## ATP synthase subunit gamma (VIT_17s0000g07300) in Vitis vinifera

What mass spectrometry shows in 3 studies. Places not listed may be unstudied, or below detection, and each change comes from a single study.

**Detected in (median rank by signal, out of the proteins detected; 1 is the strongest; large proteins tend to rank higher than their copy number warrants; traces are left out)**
• leaf petiole — no. 220 of 3900 (1 study)
• leaf petiole (Vitis vinifera with Grapevine red blotch virus) — no. 240 of 4000 (1 study)
• berry skin (Vitis vinifera with Vitis berlandieri with Vitis riparia) — no. 130 of 1000 (1 study)
• berry skin — no. 160 of 1000 (1 study)
• berry skin (Vitis vinifera with Vitis labrusca) — no. 150 of 820 (1 study)
• leaf — no. 310 of 2900 (1 study)
• leaf (Vitis vinifera with Grapevine red blotch virus) — no. 320 of 3000 (1 study)
• young leaf — no. 350 of 2400 (1 study)
• young leaf (Vitis vinifera with Grapevine red blotch virus) — no. 360 of 2400 (1 study)
• berry mesocarp — no. 420 of 1400 (1 study)